**TAGAP T-cell activation Rho GTPase-activating protein, Homo sapiens**

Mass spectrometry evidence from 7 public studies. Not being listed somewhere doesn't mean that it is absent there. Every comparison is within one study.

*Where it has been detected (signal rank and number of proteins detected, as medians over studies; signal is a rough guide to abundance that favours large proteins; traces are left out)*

  perirhinal cortex [rank 2800 of 4900 (1 study)]
  OCI-Ly1 cells [rank 5500 of 7900 (1 study)]

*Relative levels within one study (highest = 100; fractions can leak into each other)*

  TALL-104 cells 100, Kasumi-10 cells 77, MN-60 cells 70, COG-LL-355h cells 57, down to NALM-6 cells 14

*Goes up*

  day 60 vs day 5 of maturation, wild type, in human iPSC-derived cardiomyocytes: quantified only in WT day 60 flat (n=3)
  CTCF degradation by IAA (24 h) vs untreated, in human SEM B-cell acute lymphoblastic leukemia cells carrying an auxin-inducible degron on CTCF: 1.4-fold (n=3)
  CTCF degradation by IAA (48 h) vs untreated, in human SEM B-cell acute lymphoblastic leukemia cells carrying an auxin-inducible degron on CTCF: 1.4-fold (n=3)

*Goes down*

  EBV infection (2 days) vs uninfected, in primary B cells isolated from human peripheral blood and cultured: 1.8-fold (n=3)
  EBV infection (4 days) vs uninfected, in primary B cells isolated from human peripheral blood and cultured: 4.6-fold (n=3)
  EBV infection (7 days) vs uninfected, in primary B cells isolated from human peripheral blood and cultured: 6.6-fold (n=3)
  EBV infection (14 days) vs uninfected, in primary B cells isolated from human peripheral blood and cultured: 12-fold (n=3)
  EBV infection (28 days) vs uninfected, in primary B cells isolated from human peripheral blood and cultured: 14-fold (n=3)

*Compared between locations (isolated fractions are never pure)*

  nucleus vs cytosol, resting cells, in Homo sapiens CD4+ T cells: 2.5-fold lower (n=3)
  membrane/organelle fraction vs cytosol, resting cells, in Homo sapiens CD4+ T cells: 1.7-fold lower (n=3)